Metabolic enzymes in human TIG-3 fibroblasts immortalized with hTERT and SV40 T antigens versus parental cells (panel B)

Normal human TIG-3 diploid fibroblasts were immortalized by introducing hTERT and SV40 large and small T antigens, then compared with the parental cells. The comparison used targeted MRM of a panel of metabolic enzymes with heavy-labelled recombinant protein standards. By inactivating RB and p53, large T pushes cells into continuous cycling.

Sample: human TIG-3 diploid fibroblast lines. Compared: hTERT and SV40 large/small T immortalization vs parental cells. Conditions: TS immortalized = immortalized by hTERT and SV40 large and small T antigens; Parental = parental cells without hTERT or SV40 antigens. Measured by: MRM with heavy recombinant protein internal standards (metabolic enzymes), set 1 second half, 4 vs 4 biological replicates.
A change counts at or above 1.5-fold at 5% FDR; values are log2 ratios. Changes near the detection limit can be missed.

Of 25 proteins tested, 4 were higher and 1 lower in “TS immortalized” than in “Parental”.

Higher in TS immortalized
gene_name	protein	log2_fold_change	replicates_agreeing	q
PRIM2	DNA primase large subunit	+1.5	4/4	0.0002
POLE3	DNA polymerase epsilon subunit 3	+1.2	4/4	0.0007
PGM1	Phosphoglucomutase-1	+0.6	4/4	0.01

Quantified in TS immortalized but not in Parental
gene_name	protein_name	replicates_detected
DGKZ	Diacylglycerol kinase zeta	4/4

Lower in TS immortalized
gene	protein	log2_fold_change	replicates_agreeing	q
PCYT2	Ethanolamine-phosphate cytidylyltransferase	-0.7	4/4	0.0008

The DNA primase subunit PRIM2 and the DNA polymerase epsilon subunit POLE3 increase, which fits the replication-driving action of SV40 large T. Diacylglycerol kinase zeta was detected only in the immortalized cells.